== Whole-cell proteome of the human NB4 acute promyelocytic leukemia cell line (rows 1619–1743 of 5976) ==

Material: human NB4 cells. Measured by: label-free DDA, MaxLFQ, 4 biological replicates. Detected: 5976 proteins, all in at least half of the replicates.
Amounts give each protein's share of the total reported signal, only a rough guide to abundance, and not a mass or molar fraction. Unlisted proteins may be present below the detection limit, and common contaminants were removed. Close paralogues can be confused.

1619. TMED9 — 88 ppm
1620. FAH — 88 ppm
1621. COPS7B — 88 ppm
1622. GAR1 — 88 ppm
1623. RPRD1B — 88 ppm
1624. PARVG — 88 ppm
1625. RNF114 — 88 ppm
1626. ZPR1 — 88 ppm
1627. TTI1 — 88 ppm
1628. ASMTL — 88 ppm
1629. FLOT2 — 88 ppm
1630. PPP2R2A — 87 ppm
1631. CCDC12 — 87 ppm
1632. MAD2L1 — 87 ppm
1633. PLXNA1 — 87 ppm
1634. CBR1 — 87 ppm
1635. ZW10 — 87 ppm
1636. MAPK14 — 87 ppm
1637. ZMYM3 — 87 ppm
1638. COPG2 — 87 ppm
1639. NDUFS2 — 87 ppm
1640. BAG1 — 87 ppm
1641. LARP4B — 87 ppm
1642. MCTS1 — 87 ppm
1643. DENR — 86 ppm
1644. NDUFAB1 — 86 ppm
1645. POFUT1 — 86 ppm
1646. HNRNPH2 — 86 ppm
1647. PRPSAP2 — 86 ppm
1648. TUBGCP3 — 86 ppm
1649. GNL1 — 86 ppm
1650. NUFIP2 — 86 ppm
1651. RCSD1 — 86 ppm
1652. ZRANB2 — 86 ppm
1653. PPP1R8 — 86 ppm
1654. LAMTOR5 — 86 ppm
1655. NCOR1 — 86 ppm
1656. RAB6A — 86 ppm
1657. SRPK1 — 86 ppm
1658. HDGFL2 — 85 ppm
1659. URB1 — 85 ppm
1660. HMGN2 — 85 ppm
1661. UBA5 — 85 ppm
1662. PSMB8 — 85 ppm
1663. PSMD5 — 85 ppm
1664. TM9SF3 — 85 ppm
1665. ZC3HAV1L — 85 ppm
1666. MIX23 — 85 ppm
1667. WDR18 — 85 ppm
1668. CWC27 — 85 ppm
1669. EEFSEC — 84 ppm
1670. GTF3C1 — 84 ppm
1671. RAB3GAP1 — 84 ppm
1672. RBM17 — 84 ppm
1673. RNPS1 — 84 ppm
1674. MRPS22 — 84 ppm
1675. VPS52 — 84 ppm
1676. KRAS — 84 ppm
1677. TUBA1C — 84 ppm
1678. ERLIN1 — 84 ppm
1679. NCLN — 84 ppm
1680. SBNO1 — 84 ppm
1681. HLA-C — 84 ppm
1682. AASDHPPT — 84 ppm
1683. POLR1B — 84 ppm
1684. GMFG — 84 ppm
1685. UNC45A — 84 ppm
1686. MRPS9 — 84 ppm
1687. NDUFA10 — 83 ppm
1688. RBM15 — 83 ppm
1689. RTTN — 83 ppm
1690. HMBS — 83 ppm
1691. MRPS5 — 83 ppm
1692. PPIG — 83 ppm
1693. ARF5 — 83 ppm
1694. BRAT1 — 83 ppm
1695. AP2A2 — 83 ppm
1696. TUBGCP2 — 83 ppm
1697. NIPBL — 83 ppm
1698. ZC3H4 — 82 ppm
1699. TTC1 — 82 ppm
1700. ADPGK — 82 ppm
1701. LIMS1 — 82 ppm
1702. PDIA5 — 82 ppm
1703. CNN2 — 82 ppm
1704. TOMM22 — 82 ppm
1705. EDC3 — 82 ppm
1706. SPTLC1 — 82 ppm
1707. CCDC6 — 82 ppm
1708. BAZ1A — 82 ppm
1709. TGOLN2 — 82 ppm
1710. YTHDF3 — 82 ppm
1711. ARID2 — 81 ppm
1712. GET3 — 81 ppm
1713. POP1 — 81 ppm
1714. MPST — 81 ppm
1715. DICER1 — 81 ppm
1716. POLR1C — 81 ppm
1717. ELP1 — 81 ppm
1718. INTS13 — 81 ppm
1719. CIAO1 — 81 ppm
1720. LYPLA2 — 81 ppm
1721. ICAM3 — 80 ppm
1722. POLR2C — 80 ppm
1723. TIPRL — 80 ppm
1724. WDHD1 — 80 ppm
1725. ACAA1 — 80 ppm
1726. PTPN12 — 80 ppm
1727. PDCD10 — 80 ppm
1728. ENSA — 80 ppm
1729. ELOA — 80 ppm
1730. SUMF2 — 80 ppm
1731. ESF1 — 80 ppm
1732. RNF20 — 80 ppm
1733. SUCLG2 — 79 ppm
1734. AUP1 — 79 ppm
1735. ARRB1 — 79 ppm
1736. RPL35 — 79 ppm
1737. CSTF2T — 79 ppm
1738. ARHGAP45 — 79 ppm
1739. TERF2IP — 79 ppm
1740. SEC23A — 79 ppm
1741. GTF3C5 — 79 ppm
1742. ACTR1A — 79 ppm
1743. SCAF8 — 78 ppm